Title: Medium-chain acyl-CoA ligase ACSF2, mitochondrial (Acsf2) in Drosophila melanogaster

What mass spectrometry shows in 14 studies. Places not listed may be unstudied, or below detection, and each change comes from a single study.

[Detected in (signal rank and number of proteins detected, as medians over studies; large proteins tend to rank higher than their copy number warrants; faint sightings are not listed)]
- prepupa	rank 280 of 6900 (1 study)
- larva	rank 520 of 5100 (2 studies, 110 to 940)
- midgut	rank 520 of 1400 (3 studies, 510 to 830)
- trachea	rank 480 of 700 (1 study)
- head	rank 1400 of 5300 (3 studies, 1200 to 1500)
- whole body	rank 1500 of 4300 (2 studies, 1200 to 1900)
- testis	rank 2500 of 5700 (1 study)

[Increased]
- dissected guts of adult male Drosophila melanogaster | P. entomophila infection (6 h) vs uninfected | 2.5x (n=5)
- dissected guts of adult male Drosophila melanogaster | P. entomophila infection (16 h) vs uninfected | 2.7x (n=5)
- dissected guts of adult female Drosophila melanogaster | P. entomophila infection (16 h) vs uninfected | 2.7x (n=5)

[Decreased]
- indirect flight muscles of adult Drosophila melanogaster | salm knockdown vs wild type | 1.9x (n=2)
- Drosophila S2R+ cells | Virilizer knockdown vs lacZ control knockdown | 1.6x (n=4)

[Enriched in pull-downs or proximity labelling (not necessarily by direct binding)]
- NeutrAvidin pull-downs of biotinylated proteins from fat body of Drosophila melanogaster larvae 6 h after wing imaginal disc ablation | Golgi Mgat2-TurboID vs cytosolic V5-TurboID labeling | 39x (n=3)
- NeutrAvidin pull-downs of biotinylated proteins from fat body of Drosophila melanogaster larvae 6 h after wing imaginal disc ablation | ER BirA*G3-ER vs cytosolic V5-TurboID labeling | 51x (n=3)
- NeutrAvidin pull-downs of biotinylated proteins from fat body of Drosophila melanogaster larvae 0 h after wing imaginal disc ablation | Golgi Mgat2-TurboID vs cytosolic V5-TurboID labeling | 31x (n=3)
- NeutrAvidin pull-downs of biotinylated proteins from fat body of Drosophila melanogaster larvae 0 h after wing imaginal disc ablation | ER BirA*G3-ER vs cytosolic V5-TurboID labeling | 55x (n=3)

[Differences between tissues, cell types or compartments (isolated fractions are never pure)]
- Drosophila melanogaster | jump muscle vs flight muscle | 2.2x lower (n=2)